## Macaca mulatta Ig-like domain-containing protein (F7HL06)

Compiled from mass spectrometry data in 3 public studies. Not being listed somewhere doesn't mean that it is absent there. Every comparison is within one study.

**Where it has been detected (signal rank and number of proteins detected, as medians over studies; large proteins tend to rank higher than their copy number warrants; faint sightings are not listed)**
• lung | #19 of 6200 (1 study)
• seminal plasma | #30 of 1600 (1 study)

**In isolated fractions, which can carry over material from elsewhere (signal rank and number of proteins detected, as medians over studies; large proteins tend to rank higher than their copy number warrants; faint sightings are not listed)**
• amniotic fluid, depleted of abundant proteins | #8 of 1300 (1 study)

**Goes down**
• gestation day 110 vs day 85 — albumin-depleted amniotic fluid from pregnant rhesus macaques — 1.7× (n=7)
• gestation day 135 vs day 85 — albumin-depleted amniotic fluid from pregnant rhesus macaques — 1.7× (n=7)